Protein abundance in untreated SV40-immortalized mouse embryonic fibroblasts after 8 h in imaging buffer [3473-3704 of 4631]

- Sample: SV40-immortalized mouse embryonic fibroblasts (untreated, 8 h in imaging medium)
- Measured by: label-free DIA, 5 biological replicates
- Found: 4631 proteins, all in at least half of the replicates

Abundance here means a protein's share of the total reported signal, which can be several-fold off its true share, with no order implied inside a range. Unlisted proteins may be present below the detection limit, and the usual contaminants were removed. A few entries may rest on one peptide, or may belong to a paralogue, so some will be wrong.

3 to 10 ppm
- Palmitoyl-protein thioesterase ABHD10, mitochondrial (Abhd10) [Q6PE15]
- sn-1-specific diacylglycerol lipase ABHD11 (Abhd11) [Q8K4F5]
- Alpha/beta hydrolase domain-containing protein 17B (Abhd17b) [Q7M759]
- Acyl-CoA-binding domain-containing protein 6 (Acbd6) [Q9D061]
- 1-acyl-sn-glycerol-3-phosphate acyltransferase epsilon (Agpat5) [Q9D1E8]
- Adenylate kinase isoenzyme 6 (Ak6) [Q8VCP8]
- Delta-1-pyrroline-5-carboxylate dehydrogenase, mitochondrial (Aldh4a1) [Q8CHT0]
- Dol-P-Glc:Glc(2)Man(9)GlcNAc(2)-PP-Dol alpha-1,2-glucosyltransferase (Alg10b) [Q3UGP8]
- N-acetylglucosamine-6-phosphate deacetylase (Amdhd2) [Q8JZV7]
- Serine/threonine-protein phosphatase 6 regulatory ankyrin repeat subunit A (Ankrd28) [Q505D1]
- Serine/threonine-protein kinase A-Raf (Araf) [P04627]
- Rho GTPase-activating protein 22 (Arhgap22) [Q8BL80]
- Rho GTPase-activating protein 5 (Arhgap5) [P97393]
- E3 ubiquitin-protein ligase ARIH2 (Arih2) [Q9Z1K6]
- Armadillo repeat-containing X-linked protein 2 (Armcx2) [Q6A058]
- Histone chaperone ASF1B (Asf1b) [Q9DAP7]
- Arginyl-tRNA--protein transferase 1 (Ate1) [Q9Z2A5]
- Cysteine protease ATG4B (Atg4b) [Q8BGE6]
- Phospholipid-transporting ATPase 11C (Atp11c) [Q9QZW0]
- Bcl2-associated agonist of cell death (Bad) [Q61337]
- B-cell receptor-associated protein 29 (Bcap29) [Q61334]
- B-cell lymphoma/leukemia 10 (Bcl10) [Q9Z0H7]
- Serine hydrolase BPHL (Bphl) [Q8R164]
- Lys-63-specific deubiquitinase BRCC36 (Brcc3) [P46737]
- Splicing factor Cactin (Cactin) [Q9CS00]
- Caspase-8 (Casp8) [O89110]
- Coiled-coil domain-containing protein 12 (Ccdc12) [Q8R344]
- Coiled-coil domain-containing protein 137 (Ccdc137) [Q8R0K4]
- Coiled-coil domain-containing protein 42 (Ccdc42) [Q5SV66]
- Cyclin-K (Ccnk) [O88874]
- Centromere protein C (Cenpc) [P49452]
- Centrin-2 (Cetn2) [Q9R1K9]
- Choline kinase alpha (Chka) [O54804]
- Charged multivesicular body protein 1a (Chmp1a) [Q921W0]
- Charged multivesicular body protein 2a (Chmp2a) [Q9DB34]
- Charged multivesicular body protein 7 (Chmp7) [Q8R1T1]
- Mitochondrial disaggregase (Clpb) [Q60649]
- Citramalyl-CoA lyase, mitochondrial (Clybl) [Q8R4N0]
- Bifunctional coenzyme A synthase (Coasy) [Q9DBL7]
- Collagen alpha-1(IV) chain (Col4a1) [P02463]
- COMM domain-containing protein 4 (Commd4) [Q9CQ02]
- Coatomer subunit zeta-2 (Copz2) [Q9JHH9]
- Coronin-7 (Coro7) [Q9D2V7]
- Quinone oxidoreductase-like protein 1 (Cryzl1) [Q921W4]
- Cystatin-C (Cst3) [P21460]
- Catenin alpha-2 (Ctnna2) [Q61301]
- CXXC motif containing zinc binding protein (Czib) [Q8BHG2]
- UPF0462 protein C4orf33 homolog (D3Ertd751e) [Q8BGN2]
- Death-associated protein kinase 3 (Dapk3) [O54784]
- Dynactin subunit 5 (Dctn5) [Q9QZB9]
- Dynactin subunit 6 (Dctn6) [Q9WUB4]
- ATP-dependent DNA helicase DDX31 (Ddx31) [Q6NZQ2]
- ATP-dependent RNA helicase DDX54 (Ddx54) [Q8K4L0]
- DENN domain-containing protein 4C (Dennd4c) [A6H8H2]
- Delta(24)-sterol reductase (Dhcr24) [Q8VCH6]
- Disco-interacting protein 2 homolog A (Dip2a) [Q8BWT5]
- Dedicator of cytokinesis protein 5 (Dock5) [B2RY04]
- Diphthine methyl ester synthase (Dph5) [Q9CWQ0]
- Dolichol-phosphate mannosyltransferase subunit 3 (Dpm3) [Q9D1Q4]
- Dual specificity tyrosine-phosphorylation-regulated kinase 1A (Dyrk1a) [Q61214]
- 3-beta-hydroxysteroid-Delta(8),Delta(7)-isomerase (Ebp) [P70245]
- Histone acetyltransferase p300 (Ep300) [B2RWS6]
- Ergosterol biosynthetic protein 28 homolog (Erg28) [Q9ERY9]
- Fas apoptotic inhibitory molecule 1 (Faim) [Q9WUD8]
- Protein FAM136A (Fam136a) [Q9CR98]
- Forkhead box protein K1 (Foxk1) [P42128]
- FUN14 domain-containing protein 1 (Fundc1) [Q9DB70]
- GA-binding protein subunit beta-2 (Gabpb2) [P81069]
- Large ribosomal subunit protein mL64 (Gadd45gip1) [Q9CR59]
- Glutamine amidotransferase-like class 1 domain-containing protein 1 (Gatd1) [Q8BFQ8]
- Alpha-galactosidase A (Gla) [P51569]
- Guanine nucleotide-binding protein G(I)/G(S)/G(O) subunit gamma-5 (Gng5) [Q80SZ7]
- Glycerol-3-phosphate acyltransferase 4 (Gpat4) [Q8K2C8]
- Glycerol-3-phosphate dehydrogenase 1-like protein (Gpd1l) [Q3ULJ0]
- General transcription factor 3C polypeptide 5 (Gtf3c5) [Q8R2T8]
- Histone H2A type 2-C (H2ac20/Hist2h2aa1) [Q64523]
- Histone H2AX (H2ax) [P27661]
- HAUS augmin-like complex subunit 3 (Haus3) [Q8QZX2]
- HAUS augmin-like complex subunit 4 (Haus4) [Q8BFT2]
- HIG1 domain family member 1A, mitochondrial (Higd1a) [Q9JLR9]
- HIRA-interacting protein 3 (Hirip3) [Q8BLH7]
- High mobility group nucleosome-binding domain-containing protein 3 (Hmgn3) [Q9DCB1]
- Estradiol 17-beta-dehydrogenase 11 (Hsd17b11) [Q9EQ06]
- Inactive hydroxysteroid dehydrogenase-like protein 1 (Hsdl1) [Q8BTX9]
- Serine protease HTRA1 (Htra1) [Q9R118]
- 2-hydroxyacyl-CoA lyase 2 (Ilvbl) [Q8BU33]
- Inhibitor of growth protein 5 (Ing5) [Q9D8Y8]
- Inositol polyphosphate 1-phosphatase (Inpp1) [P49442]
- Isochorismatase domain-containing protein 1 (Isoc1) [Q91V64]
- Kinesin-like protein KIF1B (Kif1b) [Q60575]
- DNA/RNA-binding protein KIN17 (Kin) [Q8K339]
- GTPase KRas (Kras) [P32883]
- Probable leucine--tRNA ligase, mitochondrial (Lars2) [Q8VDC0]
- LIM domain-containing protein 2 (Limd2) [Q8BGB5]
- Lysophospholipid acyltransferase 5 (Lpcat3) [Q91V01]
- DISP complex protein LRCH3 (Lrch3) [Q8BVU0]
- Volume-regulated anion channel subunit LRRC8A (Lrrc8a) [Q80WG5]
- Volume-regulated anion channel subunit LRRC8E (Lrrc8e) [Q66JT1]
- Protein MANBAL (Manbal) [Q9D8X0]
- MAP kinase-activated protein kinase 2 (Mapkapk2) [P49138]
- Microtubule-associated protein RP/EB family member 2 (Mapre2) [Q8R001]
- Microtubule-associated protein tau (Mapt) [P10637]
- MAP/microtubule affinity-regulating kinase 3 (Mark3) [Q03141]
- Methyl-CpG-binding domain protein 2 (Mbd2) [Q9Z2E1]
- Germinal-center associated nuclear protein (Mcm3ap) [Q9WUU9]
- Mediator of RNA polymerase II transcription subunit 8 (Med8) [Q9D7W5]
- MICOS complex subunit MIC13 (Micos13) [Q8R404]
- CDK-activating kinase assembly factor MAT1 (Mnat1) [P51949]
- Meiosis-specific nuclear structural protein 1 (Mns1) [Q61884]
- ATPase MORC2A (Morc2a) [Q69ZX6]
- Mannose-P-dolichol utilization defect 1 protein (Mpdu1) [Q9R0Q9]
- Large ribosomal subunit protein uL18m (Mrpl18) [Q9CQL5]
- Large ribosomal subunit protein mL44 (Mrpl44) [Q9CY73]
- Large ribosomal subunit protein mL50 (Mrpl50) [Q8VDT9]
- Large ribosomal subunit protein mL53 (Mrpl53) [Q9D1H8]
- Large ribosomal subunit protein mL55 (Mrpl55) [Q9CZ83]
- Small ribosomal subunit protein uS14m (Mrps14) [Q9CR88]
- Small ribosomal subunit protein mS40 (Mrps18b) [Q99N84]
- Small ribosomal subunit protein uS3m (Mrps24) [Q9CQV5]
- Myocardin-related transcription factor B (Mrtfb) [P59759]
- RNA-binding protein Musashi homolog 2 (Msi2) [Q920Q6]
- Mitochondrial peptide methionine sulfoxide reductase (Msra) [Q9D6Y7]
- Methionine-R-sulfoxide reductase B3, mitochondrial (Msrb3) [Q8BU85]
- Unconventional myosin-VI (Myo6) [Q64331]
- NAD kinase 2, mitochondrial (Nadk2) [Q8C5H8]
- Nuclear receptor corepressor 2 (Ncor2) [Q9WU42]
- NADH dehydrogenase [ubiquinone] 1 alpha subcomplex subunit 1 (Ndufa1) [O35683]
- NADH dehydrogenase [ubiquinone] 1 alpha subcomplex subunit 3 (Ndufa3) [Q9CQ91]
- NADH dehydrogenase [ubiquinone] 1 beta subcomplex subunit 1 (Ndufb1) [P0DN34]
- Negative elongation factor D (Nelfcd) [Q922L6]
- Nucleolus and neural progenitor protein (Nepro) [Q8R2U2]
- Nidogen-1 (Nid1) [P10493]
- NF-kappa-B-activating protein (Nkap) [Q9D0F4]
- Histone-lysine N-methyltransferase NSD3 (Nsd3) [Q6P2L6]
- E3 SUMO-protein ligase NSE2 (Nsmce2) [Q91VT1]
- Cytosolic 5'-nucleotidase 3A (Nt5c3a) [Q9D020]
- Kinetochore protein Nuf2 (Nuf2) [Q99P69]
- NTF2-related export protein 1 (Nxt1) [Q9QZV9]
- Protein OS-9 (Os9) [Q8K2C7]
- Proton-activated chloride channel (Pacc1) [Q9D771]
- Poly(ADP-ribose) glycohydrolase (Parg) [O88622]
- PCNA-associated factor (Pclaf) [Q9CQX4]
- Phosducin-like protein (Pdcl) [Q9DBX2]
- Peroxisomal targeting signal 1 receptor (Pex5) [O09012]
- Paired mesoderm homeobox protein 2B (Phox2b) [O35690]
- Phosphatidylinositol 4-kinase beta (Pi4kb) [Q8BKC8]
- E3 SUMO-protein ligase PIAS4 (Pias4) [Q9JM05]
- GPI-anchor transamidase component PIGU (Pigu) [Q8K358]
- Type 1 phosphatidylinositol 4,5-bisphosphate 4-phosphatase (Pip4p1) [Q3TWL2]
- 1-phosphatidylinositol 4,5-bisphosphate phosphodiesterase eta-1 (Plch1) [Q4KWH5]
- Serine/threonine-protein kinase PLK1 (Plk1) [Q07832]
- Protein PML (Pml) [Q60953]
- DNA-directed RNA polymerase I subunit RPA1 (Polr1a) [O35134]
- DNA-directed RNA polymerases I, II, and III subunit RPABC4 (Polr2k) [Q63871]
- RING-type E3 ubiquitin-protein ligase PPIL2 (Ppil2) [Q9D787]
- Serine/threonine-protein phosphatase 2A 56 kDa regulatory subunit alpha isoform (Ppp2r5a) [Q6PD03]
- Serine/threonine-protein phosphatase 4 regulatory subunit 3B (Ppp4r3b) [Q922R5]
- Serine/threonine-protein phosphatase 6 regulatory subunit 1 (Ppp6r1) [Q7TSI3]
- Serine/threonine-protein kinase D3 (Prkd3) [Q8K1Y2]
- Interferon-inducible double-stranded RNA-dependent protein kinase activator A (Prkra) [Q9WTX2]
- Proteasome assembly chaperone 4 (Psmg4) [P0C7N9]
- Phosphatidylglycerophosphatase and protein-tyrosine phosphatase 1 (Ptpmt1) [Q66GT5]
- tRNA pseudouridine synthase Pus10 (Pus10) [Q9D3U0]
- Peroxidasin homolog (Pxdn) [Q3UQ28]
- Ester hydrolase C11orf54 homolog (Q91V76)
- UPF0690 protein C1orf52 homolog (Q9CWU4)
- Ras-related protein Rab-8B (Rab8b) [P61028]
- Geranylgeranyl transferase type-2 subunit alpha (Rabggta) [Q9JHK4]
- E3 ubiquitin-protein ligase RAD18 (Rad18) [Q9QXK2]
- Ras association domain-containing protein 1 (Rassf1) [Q99MK9]
- RNA-binding protein 34 (Rbm34) [Q8C5L7]
- RAB11-binding protein RELCH (Relch) [Q148V7]
- N-acylglucosamine 2-epimerase (Renbp) [P82343]
- Regulator of microtubule dynamics protein 3 (Rmdn3) [Q3UJU9]
- RING finger protein 17 (Rnf17) [Q99MV7]
- Ribosomal RNA-processing protein 8 (Rrp8) [Q9DB85]
- Secretory carrier-associated membrane protein 4 (Scamp4) [Q9JKV5]
- Saccharopine dehydrogenase-like oxidoreductase (Sccpdh) [Q8R127]
- Signal peptidase complex catalytic subunit SEC11C (Sec11c) [Q9D8V7]
- Septin-6 (Septin6) [Q9R1T4]
- Plasminogen activator inhibitor 1 (Serpine1) [P22777]
- Shugoshin 1 (Sgo1) [Q9CXH7]
- Peroxisomal membrane protein PMP34 (Slc25a17) [O70579]
- Pre-mRNA-splicing factor SLU7 (Slu7) [Q8BHJ9]
- SWI/SNF-related matrix-associated actin-dependent regulator of chromatin subfamily A containing DEAD/H box 1 (Smarcad1) [Q04692]
- Survival motor neuron protein (Smn1) [P97801]
- Sphingomyelin phosphodiesterase 2 (Smpd2) [O70572]
- Protein-lysine N-methyltransferase SMYD4 (Smyd4) [Q8BTK5]
- Vacuolar-sorting protein SNF8 (Snf8) [Q9CZ28]
- Kinetochore protein Spc25 (Spc25) [Q3UA16]
- Signal peptide peptidase-like 2A (Sppl2a) [Q9JJF9]
- Signal recognition particle 19 kDa protein (Srp19) [Q9D7A6]
- STE20/SPS1-related proline-alanine-rich protein kinase (Stk39) [Q9Z1W9]
- CST complex subunit STN1 (Stn1) [Q8K2X3]
- Stomatin (Stom) [P54116]
- Surfeit locus protein 2 (Surf2) [P09926]
- Histone-lysine N-methyltransferase SUV39H1 (Suv39h1) [O54864]
- Transcription initiation factor TFIID subunit 6 (Taf6) [Q62311]
- Transcription factor 12 (Tcf12) [Q61286]
- Tyrosyl-DNA phosphodiesterase 1 (Tdp1) [Q8BJ37]
- Tudor domain-containing protein 3 (Tdrd3) [Q91W18]
- Tudor and KH domain-containing protein (Tdrkh) [Q80VL1]
- Telomeric repeat-binding factor 2 (Terf2) [O35144]
- Trans-Golgi network integral membrane protein 1 (Tgoln1) [Q62313]
- Cytotoxic granule associated RNA binding protein TIA1 (Tia1) [P52912]
- Mitochondrial import inner membrane translocase subunit Tim22 (Timm22) [Q9CQ85]
- Mitochondrial import inner membrane translocase subunit Tim29 (Timm29) [Q8BGX2]
- Transmembrane protein 209 (Tmem209) [Q8BRG8]
- Trimethyllysine dioxygenase, mitochondrial (Tmlhe) [Q91ZE0]
- DNA topoisomerase 3-beta-1 (Top3b) [Q9Z321]
- Torsin-2A (Tor2a) [Q8R1J9]
- EKC/KEOPS complex subunit Tprkb (Tprkb) [Q8QZZ7]
- Trafficking protein particle complex subunit 2 (Trappc2) [Q9CQP2]
- Tetraspanin-6 (Tspan6) [O70401]
- Gamma-tubulin complex component 4 (Tubgcp4) [Q9D4F8]
- Tubby-related protein 3 (Tulp3) [O88413]
- Ubiquitin-conjugating enzyme E2 G1 (Ube2g1) [P62254]
- Ubiquitin-conjugating enzyme E2 J1 (Ube2j1) [Q9JJZ4]
- UDP-glucuronic acid decarboxylase 1 (Uxs1) [Q91XL3]
- Vitamin K epoxide reductase complex subunit 1-like protein 1 (Vkorc1l1) [Q6TEK5]
- Vacuolar ATPase assembly protein VMA22 (Vma22) [Q8VE99]
- Intermembrane lipid transfer protein VPS13C (Vps13c) [Q8BX70]
- Vacuolar protein-sorting-associated protein 36 (Vps36) [Q91XD6]
- Vacuolar protein sorting-associated protein 45 (Vps45) [P97390]
- WD repeat-containing protein 11 (Wdr11) [Q8K1X1]
- DNA repair protein XRCC1 (Xrcc1) [Q60596]
- Protein YIPF3 (Yipf3) [Q3UDR8]
- mRNA decay activator protein ZFP36L2 (Zfp36l2) [P23949]
- Zinc finger protein 280D (Znf280d) [Q68FE8]
- E3 ubiquitin-protein ligase ZNF598 (Znf598) [Q80YR4]
- Outer kinetochore KNL1 complex subunit ZWINT (Zwint) [Q9CQU5]
- Protein zyg-11 homolog B (Zyg11b) [Q3UFS0]